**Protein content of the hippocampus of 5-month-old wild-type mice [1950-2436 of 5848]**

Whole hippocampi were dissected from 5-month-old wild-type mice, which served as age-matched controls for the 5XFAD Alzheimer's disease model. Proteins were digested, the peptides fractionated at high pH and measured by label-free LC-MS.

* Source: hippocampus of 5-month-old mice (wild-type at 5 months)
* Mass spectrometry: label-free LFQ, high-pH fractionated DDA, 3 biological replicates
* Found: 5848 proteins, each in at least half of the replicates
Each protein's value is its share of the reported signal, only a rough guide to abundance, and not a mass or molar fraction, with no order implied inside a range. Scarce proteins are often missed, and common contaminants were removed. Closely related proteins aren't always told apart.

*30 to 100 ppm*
* Abcb7 Iron-sulfur clusters transporter ABCB7, mitochondrial
* Acadm Medium-chain specific acyl-CoA dehydrogenase, mitochondrial
* Acadsb Short/branched chain specific acyl-CoA dehydrogenase, mitochondrial
* Acin1 Apoptotic chromatin condensation inducer in the nucleus
* Acsl3 Fatty acid CoA ligase Acsl3
* Acsl4 Long-chain-fatty-acid--CoA ligase 4
* Adam11 Disintegrin and metalloproteinase domain-containing protein 11
* Adprh ADP-ribosylhydrolase ARH1
* Ago2 Protein argonaute-2
* Ajm1 Apical junction component 1 homolog
* Akap12 A-kinase anchor protein 12
* Alyref/Alyref2 THO complex subunit 4
* Ap3s1 AP-3 complex subunit sigma-1
* Apc Adenomatous polyposis coli protein
* Arhgap23 Rho GTPase-activating protein 23
* Arhgef12 Rho guanine nucleotide exchange factor 12
* Arhgef6 Rho guanine nucleotide exchange factor 6
* Arl8b ADP-ribosylation factor-like protein 8B
* Armc1 Armadillo repeat-containing protein 1
* Atad5 ATPase family AAA domain-containing protein 5
* Atg3 Ubiquitin-like-conjugating enzyme ATG3
* Atp13a1 Endoplasmic reticulum transmembrane helix translocase
* Bcas3 BCAS3 microtubule associated cell migration factor
* Bcl2l13 Bcl-2-like protein 13
* Bcs1l Mitochondrial chaperone BCS1
* Brd1 Bromodomain-containing protein 1
* Btbd17 BTB/POZ domain-containing protein 17
* Btbd8 BTB/POZ domain-containing protein 8
* Bub3 Mitotic checkpoint protein BUB3
* Bzw1 eIF5-mimic protein 2
* Cacna1a Voltage-dependent P/Q-type calcium channel subunit alpha-1A
* Cad Multifunctional protein CAD
* Calcoco1 Calcium-binding and coiled-coil domain-containing protein 1
* Camkk1 Calcium/calmodulin-dependent protein kinase kinase 1
* Capn1 Calpain-1 catalytic subunit
* Capn5 Calpain-5
* Capza1 F-actin-capping protein subunit alpha
* Ccdc6 Coiled-coil domain-containing protein 6
* Cdc42bpa Serine/threonine-protein kinase MRCK alpha
* Cdk17 Cyclin-dependent kinase 17
* Cdkl5 Cyclin-dependent kinase-like 5
* Cep170 Centrosomal protein of 170 kDa
* Cmtm5 CKLF-like MARVEL transmembrane domain-containing protein 5
* Cnr1 Cannabinoid receptor 1
* Copg2 Coatomer subunit gamma-2
* Cpne1 Copine-1
* Cpne5 Copine-5
* Cpt1c Palmitoyl thioesterase CPT1C
* Cryl1 Lambda-crystallin homolog
* Csnk1d Casein kinase I isoform delta
* Cstb Cystatin-B
* Cyld Ubiquitin carboxyl-terminal hydrolase CYLD
* Daam2 Disheveled-associated activator of morphogenesis 2
* Dcakd Dephospho-CoA kinase domain-containing protein
* Diras1 GTP-binding protein Di-Ras1
* Dmd Dystrophin
* Dnaja3 DnaJ homolog subfamily A member 3, mitochondrial
* Dnajc13 DnaJ heat shock protein family (Hsp40) member C13
* Dock3 Dedicator of cytokinesis protein 3
* Dynll1 Dynein light chain 1, cytoplasmic
* Echdc1 Ethylmalonyl-CoA decarboxylase
* Edc4 Enhancer of mRNA-decapping protein 4
* Eif3g Eukaryotic translation initiation factor 3 subunit G
* Eif3j1 Eukaryotic translation initiation factor 3 subunit J-A
* Elavl3 ELAV-like protein 3
* Elp1 Elongator complex protein 1
* Emd Emerin
* Eml2 Echinoderm microtubule-associated protein-like 2
* Enoph1 Enolase-phosphatase E1
* Exoc6b Exocyst complex component 6B
* Fam98b Protein FAM98B
* Fbxo21 F-box only protein 21
* Fhl1 Four and a half LIM domains protein 1
* Fubp1 Far upstream element-binding protein 1
* Fxr1 RNA-binding protein FXR1
* G3bp1 Ras GTPase-activating protein-binding protein 1
* Gabrb3 Gamma-aminobutyric acid receptor subunit beta-3
* Gapvd1 GTPase-activating protein and VPS9 domain-containing protein 1
* Gipc1 PDZ domain-containing protein GIPC1
* Gm5409 trypsin
* Gmds GDP-mannose 4,6 dehydratase
* Gmppb Mannose-1-phosphate guanylyltransferase catalytic subunit beta
* Gng13 Guanine nucleotide-binding protein G(I)/G(S)/G(O) subunit gamma-13
* Gpt Alanine aminotransferase 1
* Gstm7 Glutathione S-transferase Mu 7
* Gtf2i General transcription factor II-I
* H1-5 Histone H1.5
* Hapln2 Hyaluronan and proteoglycan link protein 2
* Hcfc1 Host cell factor 1
* Hmgcl Hydroxymethylglutaryl-CoA lyase, mitochondrial
* Hook3 Protein Hook homolog 3
* Ide Insulin-degrading enzyme
* Impdh2 Inosine-5'-monophosphate dehydrogenase 2
* Iqsec3 IQ motif and SEC7 domain-containing protein 3
* Kcna2 Potassium voltage-gated channel subfamily A member 2
* Kif3a Kinesin-like protein KIF3A
* Kpna1 Importin subunit alpha-5
* Ksr1 Kinase suppressor of Ras 1
* L2hgdh L-2-hydroxyglutarate dehydrogenase, mitochondrial
* Lama5 Laminin subunit alpha-5
* Lcmt1 Leucine carboxyl methyltransferase 1
* Lgi3 Leucine-rich repeat LGI family member 3
* Lrrc4b Leucine-rich repeat-containing protein 4B
* M6pr Cation-dependent mannose-6-phosphate receptor
* Map6d1 MAP6 domain-containing protein 1
* Mapk8ip3 C-Jun-amino-terminal kinase-interacting protein 3
* Mark1 Serine/threonine-protein kinase MARK1
* Mat2b Methionine adenosyltransferase 2 subunit beta
* Mcts1 Malignant T-cell-amplified sequence 1
* Mlec Malectin
* Mob4 MOB-like protein phocein
* Mon2 Protein MON2 homolog
* Mpp1 55 kDa erythrocyte membrane protein
* Mras Ras-related protein M-Ras
* Mta1 Metastasis-associated protein MTA1 isoform 11
* Nfs1 Cysteine desulfurase
* Nif3l1 NIF3-like protein 1
* Nisch Nischarin
* Nln Neurolysin, mitochondrial
* Nme3 Nucleoside diphosphate kinase 3
* Nop58 Nucleolar protein 58
* Nova2 RNA-binding protein Nova-2
* Nrn1 Neuritin
* Nrxn2 Neurexin-2
* Nudt2 Bis(5'-nucleosyl)-tetraphosphatase [asymmetrical]
* Numa1 Nuclear mitotic apparatus protein 1
* Nup155 Nuclear pore complex protein Nup155
* Ocrl Inositol polyphosphate 5-phosphatase OCRL
* Pak2 Serine/threonine-protein kinase PAK 2
* Pcyox1l Prenylcysteine oxidase 1-like
* Pdk2 [Pyruvate dehydrogenase (acetyl-transferring)] kinase isozyme 2, mitochondrial
* Pdpk1 3-phosphoinositide-dependent protein kinase 1
* Plcl2 Inactive phospholipase C-like protein 2
* Plcxd3 PI-PLC X domain-containing protein 3
* Plin3 Perilipin-3
* Pmm1 Phosphomannomutase 1
* Ppm1f Protein phosphatase 1F
* Ppp1r12a Protein phosphatase 1 regulatory subunit 12A
* Ppp1r2 Protein phosphatase inhibitor 2
* Ppp2r5a Serine/threonine-protein phosphatase 2A 56 kDa regulatory subunit alpha isoform
* Ppp2r5c MKIAA0044 protein
* Ppp6c Serine/threonine-protein phosphatase 6 catalytic subunit
* Prkar1b cAMP-dependent protein kinase type I-beta regulatory subunit
* Prmt5 Protein arginine N-methyltransferase 5
* Prrc2c Protein PRRC2C
* Psmd14 26S proteasome non-ATPase regulatory subunit 14
* Psmd7 26S proteasome non-ATPase regulatory subunit 7
* Psme1 Proteasome activator complex subunit 1
* Ptk2 Focal adhesion kinase 1
* Ptprn2 Receptor-type tyrosine-protein phosphatase N2
* Rab11fip5 Rab11 family-interacting protein 5
* Rab23 Ras-related protein Rab-23
* Rab8a Ras-related protein Rab-8A
* Rasgrf1 Ras-specific guanine nucleotide-releasing factor 1
* Rbbp9 Serine hydrolase RBBP9
* Rcc2 Protein RCC2
* Rin1 Ras and Rab interactor 1
* Rnmt mRNA cap guanine-N(7) methyltransferase
* Rptor Regulatory-associated protein of mTOR
* RTRAF RNA transcription, translation and transport factor protein
* S100a1 Protein S100-A1
* S100a13 Protein S100-A13
* Sae1 SUMO-activating enzyme subunit 1
* Sarm1 NAD(+) hydrolase SARM1
* Scn2b Sodium channel regulatory subunit beta-2
* Sdhd Succinate dehydrogenase [ubiquinone] cytochrome b small subunit
* Sdr39u1 Epimerase family protein SDR39U1
* Sec61b Protein transport protein Sec61 subunit beta
* Setd7 Histone-lysine N-methyltransferase SETD7
* Setdb1 Histone-lysine N-methyltransferase SETDB1
* Sf1 Splicing factor 1
* Sgsm1 Small G protein signaling modulator 1
* Sh3bgrl Adapter Sh3bgrl
* Sh3gl3 Endophilin-A3
* Slc7a5 Large neutral amino acids transporter small subunit 1
* Slc9a1 Sodium/hydrogen exchanger 1
* Smc1a Structural maintenance of chromosomes protein 1A
* Smc3 Structural maintenance of chromosomes protein 3
* Snrnp70 U1 small nuclear ribonucleoprotein 70 kDa
* Snx6 Sorting nexin-6
* Sorbs2 Sorbin and SH3 domain-containing protein 2
* Spag9 C-Jun-amino-terminal kinase-interacting protein 4
* Srpk2 SRSF protein kinase 2
* Stk24 Serine/threonine-protein kinase 24
* Stub1 E3 ubiquitin-protein ligase CHIP
* Stxbp6 Syntaxin-binding protein 6
* Suclg2 Succinate--CoA ligase [GDP-forming] subunit beta, mitochondrial
* Syt12 Synaptotagmin-12
* Tanc2 Protein TANC2
* Tcea1 Transcription elongation factor A protein 1
* Tfam Transcription factor A, mitochondrial
* Thnsl1 Threonine synthase-like 1
* Tiprl TIP41-like protein
* Tmed9 Transmembrane emp24 domain-containing protein 9
* Tmem256 Transmembrane protein 256
* Tmx3 Protein disulfide-isomerase TMX3
* Tomm20 Mitochondrial import receptor subunit TOM20 homolog
* Top2b DNA topoisomerase 2-beta
* Tpd52 Tumor protein D52
* Trappc3 Trafficking protein particle complex subunit 3
* Tsfm Elongation factor Ts, mitochondrial
* Tsnax Translin-associated protein X
* Tubgcp3 Gamma-tubulin complex component 3
* Uba3 NEDD8-activating enzyme E1 catalytic subunit
* Vps11 Vacuolar protein sorting-associated protein 11 homolog
* Vps18 Vacuolar protein sorting-associated protein 18 homolog
* Vps28 Vacuolar protein sorting-associated protein 28 homolog
* Vps33b Vacuolar protein sorting-associated protein 33B
* Vwa8 von Willebrand factor A domain-containing protein 8
* Wdr44 WD repeat-containing protein 44
* Wipf2 WAS/WASL-interacting protein family member 2
* Xpo5 Exportin-5

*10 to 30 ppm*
* Abcd3 ATP-binding cassette sub-family D member 3
* Acan Aggrecan core protein
* Acap2 Arf-GAP with coiled-coil, ANK repeat and PH domain-containing protein 2
* Acox1 Peroxisomal acyl-coenzyme A oxidase 1
* Acss2 Acetyl-coenzyme A synthetase, cytoplasmic
* Acy1 Aminoacylase-1
* Acyp2 Acylphosphatase-2
* Adam10 Disintegrin and metalloproteinase domain-containing protein 10
* Adgrl3 Adhesion G protein-coupled receptor L3
* Adissp Adipose-secreted signaling protein
* Adrm1 Proteasomal ubiquitin receptor ADRM1
* Agfg1 Arf-GAP domain and FG repeat-containing protein 1
* Agpat1 1-acyl-sn-glycerol-3-phosphate acyltransferase alpha
* Agpat3 1-acyl-sn-glycerol-3-phosphate acyltransferase gamma
* Aip AH receptor-interacting protein
* Aldh3b1 Aldehyde dehydrogenase family 3 member B1
* Ank1 Ankyrin-1
* Ap3m1 AP-3 complex subunit mu-1
* Apba1 Amyloid-beta A4 precursor protein-binding family A member 1
* Apeh Acylamino-acid-releasing enzyme
* Appl2 DCC-interacting protein 13-beta
* Arfgef1 Brefeldin A-inhibited guanine nucleotide-exchange protein 1
* Arhgap26 Rho GTPase-activating protein 26
* Arhgef10 Rho guanine nucleotide exchange factor 10
* Arhgef9 Rho guanine nucleotide exchange factor 9
* Arl1 ADP-ribosylation factor-like protein 1
* Armc10 Armadillo repeat-containing protein 10
* Armc8 Armadillo repeat-containing protein 8
* Armt1 Damage-control phosphatase ARMT1
* Asphd2 Aspartate beta-hydroxylase domain-containing protein 2
* Atl3 Atlastin-3
* Atp9a Probable phospholipid-transporting ATPase IIA
* Atpaf1 ATP synthase mitochondrial F1 complex assembly factor 1
* Avl9 Late secretory pathway protein AVL9 homolog
* Bag5 BAG family molecular chaperone regulator 5
* Bclaf1 Bcl-2-associated transcription factor 1
* Begain Brain-enriched guanylate kinase-associated protein
* Bltp3b Bridge-like lipid transfer protein family member 3B
* Brinp1 BMP/retinoic acid-inducible neural-specific protein 1
* C1qc Complement C1q subcomponent subunit C
* Cacna1b Voltage-dependent N-type calcium channel subunit alpha-1B
* Cacnb3 Voltage-dependent L-type calcium channel subunit beta-3
* Cavin1 Caveolae-associated protein 1
* Ccdc136 Coiled-coil domain-containing protein 136
* Ccdc22 Coiled-coil domain-containing protein 22
* Ccdc85a Coiled-coil domain-containing protein 85A
* Cdc5l Cell division cycle 5-like protein
* Cdh13 Cadherin-13
* Cdk14 Cyclin-dependent kinase 14
* Chchd2 Coiled-coil-helix-coiled-coil-helix domain-containing protein 2
* Chp1 Calcineurin B homologous protein 1
* Chrd Chordin
* Chtop Chromatin target of PRMT1 protein
* Cit Citron Rho-interacting kinase
* Clybl Citramalyl-CoA lyase, mitochondrial
* Cnn3 Calponin-3
* Coa3 Cytochrome c oxidase assembly factor 3 homolog, mitochondrial
* Coasy Bifunctional coenzyme A synthase
* Col4a2 Collagen alpha-2(IV) chain
* Coq6 Ubiquinone biosynthesis monooxygenase COQ6, mitochondrial
* Cpm Carboxypeptidase M
* Cpt2 Carnitine O-palmitoyltransferase 2, mitochondrial
* Csnk1a1 Casein kinase I isoform alpha
* Ctps1 CTP synthase 1
* Cyth2 Cytohesin-2
* Daam1 Disheveled-associated activator of morphogenesis 1
* Dagla Diacylglycerol lipase-alpha
* Dars2 Aspartate--tRNA ligase, mitochondrial
* Ddc Aromatic-L-amino-acid decarboxylase
* Ddx19a ATP-dependent RNA helicase DDX19A
* Ddx23 Probable ATP-dependent RNA helicase DDX23
* Ddx42 ATP-dependent RNA helicase DDX42
* Denr Density-regulated protein
* Dgke Diacylglycerol kinase epsilon
* Dgki Diacylglycerol kinase iota
* Dhodh Dihydroorotate dehydrogenase (quinone), mitochondrial
* Dhrs4 Dehydrogenase/reductase SDR family member 4
* Dnaja4 DnaJ homolog subfamily A member 4
* Dnajb11 DnaJ homolog subfamily B member 11
* Dnajc7 DnaJ homolog subfamily C member 7
* Dock10 Dedicator of cytokinesis protein 10
* Drap1 Dr1-associated corepressor
* Eci2 Enoyl-CoA delta isomerase 2
* Eif3k Eukaryotic translation initiation factor 3 subunit K
* Eif3m Eukaryotic translation initiation factor 3 subunit M
* Eipr1 EARP and GARP complex-interacting protein 1
* Emc2 ER membrane protein complex subunit 2
* Enah Protein enabled homolog
* Eps15 Epidermal growth factor receptor substrate 15
* Eri3 ERI1 exoribonuclease 3
* Ewsr1 RNA-binding protein EWS
* F8a1 40-kDa huntingtin-associated protein
* Fahd1 Oxaloacetate tautomerase FAHD1, mitochondrial
* Fam114a2 Protein FAM114A2
* Fastkd5 FAST kinase domain-containing protein 5, mitochondrial
* Fbl rRNA 2'-O-methyltransferase fibrillarin
* Flad1 FAD synthase
* Fmn2 Formin-2
* Fn3k Fructosamine-3-kinase
* Fyn Tyrosine-protein kinase Fyn
* Gaa Lysosomal alpha-glucosidase
* Gatad2b Transcriptional repressor p66-beta
* Gatd1 Glutamine amidotransferase-like class 1 domain-containing protein 1
* Gcdh Glutaryl-CoA dehydrogenase, mitochondrial
* Gde1 Glycerophosphodiester phosphodiesterase 1
* Gdpd1 Lysophospholipase D GDPD1
* Gfm1 Elongation factor G, mitochondrial
* Ghitm Growth hormone-inducible transmembrane protein
* Gldc Glycine dehydrogenase (decarboxylating), mitochondrial
* Glrx Glutaredoxin-1
* Glrx5 Glutaredoxin-related protein 5, mitochondrial
* Gmppa Mannose-1-phosphate guanylyltransferase regulatory subunit alpha
* Gnai3 Guanine nucleotide-binding protein G(i) subunit alpha-3
* Gnb4 Guanine nucleotide-binding protein subunit beta-4
* Golgb1 Golgin B1
* Gorasp2 Golgi reassembly-stacking protein 2
* Gpc4 Glypican-4
* Gpr37 Prosaposin receptor GPR37
* Gpx1 Glutathione peroxidase 1
* Grm7 Metabotropic glutamate receptor 7
* Gstk1 Glutathione S-transferase kappa 1
* Guk1 Guanylate kinase
* H1-2 Histone H1.2
* Hcn2 Potassium/sodium hyperpolarization-activated cyclic nucleotide-gated channel 2
* Hmgcs1 Hydroxymethylglutaryl-CoA synthase, cytoplasmic
* Hsd17b11 Estradiol 17-beta-dehydrogenase 11
* Iqgap1 Ras GTPase-activating-like protein IQGAP1
* Itga6 Integrin alpha-6
* Itgav Integrin alpha-V
* Itgb1 Integrin beta-1
* Itm2b Integral membrane protein 2B
* Jup Junction plakoglobin
* Kcnd2 A-type voltage-gated potassium channel KCND2
* Kcnj10 ATP-sensitive inward rectifier potassium channel 10
* Kctd4 BTB/POZ domain-containing protein KCTD4
* Kif13b Kinesin-like protein
* Kif3b Kinesin-like protein KIF3B
* Kifc3 Kinesin-like protein
* Kpna4 Importin subunit alpha-3
* Lamp1 Lysosome-associated membrane glycoprotein 1
* Lnpep Leucyl-cystinyl aminopeptidase
* Lyrm4 LYR motif-containing protein 4
* Macroh2a2 Core histone macro-H2A.2
* Manf Mesencephalic astrocyte-derived neurotrophic factor
* Map2k2 Dual specificity mitogen-activated protein kinase kinase 2
* Map2k7 Dual specificity mitogen-activated protein kinase kinase 7
* Map7d1 MAP7 domain-containing protein 1
* Mark3 MAP/microtubule affinity-regulating kinase 3
* Mark4 MAP/microtubule affinity-regulating kinase 4
* Micu1 Calcium uptake protein 1, mitochondrial
* Miga1 Mitoguardin 1
* Mlc1 Membrane protein MLC1
* Mocs3 Adenylyltransferase and sulfurtransferase MOCS3
* Mprip Myosin phosphatase Rho-interacting protein
* Mtap S-methyl-5'-thioadenosine phosphorylase
* Mtmr9 Myotubularin-related protein 9
* Mybbp1a Myb-binding protein 1A
* Mydgf Myeloid-derived growth factor
* Ncln BOS complex subunit NCLN
* Neo1 Neogenin
* Nipsnap3b Protein NipSnap homolog 3B
* Nit2 Omega-amidase NIT2
* Nmral1 NmrA-like family domain-containing protein 1
* Nploc4 Nuclear protein localization protein 4 homolog
* Nrdc Nardilysin
* Nudcd3 NudC domain-containing protein 3
* Opalin Opalin
* Paip1 Polyadenylate-binding protein-interacting protein 1
* Pak3 Serine/threonine-protein kinase PAK 3
* Pakap Paralemmin A kinase anchor protein
* Parp1 Poly [ADP-ribose] polymerase
* Pdcd5 Programmed cell death protein 5
* Pde4d Phosphodiesterase
* Pdk1 [Pyruvate dehydrogenase (acetyl-transferring)] kinase isozyme 1, mitochondrial
* Pfdn5 Prefoldin subunit 5
* Pgrmc2 Membrane-associated progesterone receptor component 2
* Pitpnb Phosphatidylinositol transfer protein beta isoform
* Pitpnc1 Cytoplasmic phosphatidylinositol transfer protein 1
* Plcd1 1-phosphatidylinositol 4,5-bisphosphate phosphodiesterase delta-1
* Plch2 1-phosphatidylinositol 4,5-bisphosphate phosphodiesterase eta-2
* Plppr2 Phospholipid phosphatase-related protein type 2
* Pmpcb Mitochondrial-processing peptidase subunit beta
* Pnpt1 Polyribonucleotide nucleotidyltransferase 1, mitochondrial
* Ppp6r2 Serine/threonine-protein phosphatase 6 regulatory subunit 2
* Ppp6r3 Serine/threonine-protein phosphatase 6 regulatory subunit 3
* Prkag2 5'-AMP-activated protein kinase subunit gamma-2
* Prpsap1 Phosphoribosyl pyrophosphate synthase-associated protein 1
* Prune1 Exopolyphosphatase PRUNE1
* Ptbp1 Polypyrimidine tract-binding protein 1
* Ptma Prothymosin alpha
* Ptpn5 Tyrosine-protein phosphatase non-receptor type 5
* Ptpre Receptor-type tyrosine-protein phosphatase epsilon
* Rab31 Ras-related protein Rab-31
* Ranbp2 E3 SUMO-protein ligase RanBP2
* Ranbp3 Ran-binding protein 3
* Rasa3 Ras GTPase-activating protein 3
* Rbm15b Putative RNA-binding protein 15B
* Rbm3 RNA-binding protein 3
* Rdh14 Retinol dehydrogenase 14
* Reep2 Receptor expression-enhancing protein 2
* Reps1 RalBP1-associated Eps domain-containing protein 1
* Rgs6 Regulator of G-protein signaling 6
* Ric8a Chaperone Ric-8A
* Rnf14 E3 ubiquitin-protein ligase RNF14
* Rpl35a Large ribosomal subunit protein eL33
* Rpl36a Large ribosomal subunit protein eL42
* Rps21 Small ribosomal subunit protein eS21
* Rraga Ras-related GTP-binding protein A
* Rragc Ras-related GTP-binding protein C
* Sart3 Spliceosome associated factor 3, U4/U6 recycling protein
* Scp2 Sterol carrier protein 2
* Scyl2 SCY1-like protein 2
* Sec13 Protein SEC13 homolog
* Sec23b Protein transport protein Sec23B
* Sec23ip SEC23-interacting protein
* Sec62 Translocation protein SEC62
* Sez6l2 Seizure 6-like protein 2
* Sh3glb1 Endophilin-B1
* Sh3kbp1 SH3 domain-containing kinase-binding protein 1
* Slc25a27 Mitochondrial uncoupling protein 4
* Slc27a1 Long-chain fatty acid transport protein 1
* Slc30a7 Zinc transporter 7
* Slc39a7 Zinc transporter SLC39A7
* Slc44a2 Choline transporter-like protein 2
* Smap2 Stromal membrane-associated protein 2
* Smarcc2 SWI/SNF complex subunit SMARCC2
* Smc4 Structural maintenance of chromosomes protein 4
* Snrpa U1 small nuclear ribonucleoprotein A
* Snrpa1 U2 small nuclear ribonucleoprotein A'
* Snrpb Small nuclear ribonucleoprotein-associated protein B
* Snrpd1 Small nuclear ribonucleoprotein Sm D1
* Sord Sorbitol dehydrogenase
* Srp54 Signal recognition particle subunit SRP54
* Srrt Serrate RNA effector molecule homolog
* Srsf6 Serine/arginine-rich splicing factor 6
* Ssbp1 Single-stranded DNA-binding protein, mitochondrial
* Stim2 Stromal interaction molecule 2
* Strip1 Striatin-interacting protein 1
* Stt3b Dolichyl-diphosphooligosaccharide--protein glycosyltransferase subunit STT3B
* Stx6 Syntaxin-6
* Tagln Transgelin
* Tars3 Threonine--tRNA ligase 2, cytoplasmic
* Tbc1d9b TBC1 domain family member 9B
* Tbcd Tubulin-specific chaperone D
* Tenm4 Teneurin-4
* Th Tyrosine 3-monooxygenase
* Thrap3 Thyroid hormone receptor-associated protein 3
* Tjp2 Tight junction protein 2
* Tmed2 Transmembrane emp24 domain-containing protein 2
* Tmed7 Transmembrane emp24 domain-containing protein 7
* Tmem11 Transmembrane protein 11, mitochondrial
* Tmem33 Transmembrane protein 33
* Tmpo Lamina-associated polypeptide 2, isoforms alpha/zeta
* Tnc Tenascin
* Trappc9 Trafficking protein particle complex subunit 9
* Trim32 E3 ubiquitin-protein ligase TRIM32
* Trim9 E3 ubiquitin-protein ligase TRIM9
* Ttyh3 Protein tweety homolog 3
* Txndc5 Thioredoxin domain-containing protein 5
* Uap1l1 UDP-N-acetylhexosamine pyrophosphorylase-like protein 1
* Ube2i SUMO-conjugating enzyme UBC9
* Ubl3 Ubiquitin-like protein 3
* Ufm1 Ubiquitin-fold modifier 1
* Usp15 Ubiquitin carboxyl-terminal hydrolase 15
* Vac14 Protein VAC14 homolog
* Vcam1 Vascular cell adhesion protein 1
* Vgf Neurosecretory protein VGF
* Vps16 Vacuolar protein sorting-associated protein 16 homolog
* Vps26c Vacuolar protein sorting-associated protein 26C
* Vps4a Vacuolar protein sorting-associated protein 4A
* Vti1b Vesicle transport through interaction with t-SNAREs homolog 1B
* Wdr48 WD repeat-containing protein 48
* Wdr54 WD repeat-containing protein 54
* Wipi2 WD repeat domain phosphoinositide-interacting protein 2
* Zyx Zyxin